== Homo sapiens CCL19 C-C motif chemokine 19 ==

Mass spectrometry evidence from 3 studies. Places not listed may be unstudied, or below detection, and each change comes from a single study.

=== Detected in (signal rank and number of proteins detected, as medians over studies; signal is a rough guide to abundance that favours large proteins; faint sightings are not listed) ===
* gastric tumor tissue immune cells  no. 190 of 1600 (1 study)
* gastric tumor stroma  no. 360 of 1500 (1 study)
* melanoma  no. 3000 of 4800 (1 study)

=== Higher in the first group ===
* signet ring carcinoma cells vs non-cancerous epithelial cells [laser-microdissected cells from formalin-fixed prostate tissue of a patient with signet ring cell carcinoma]: quantified only in signet ring cells (n=3)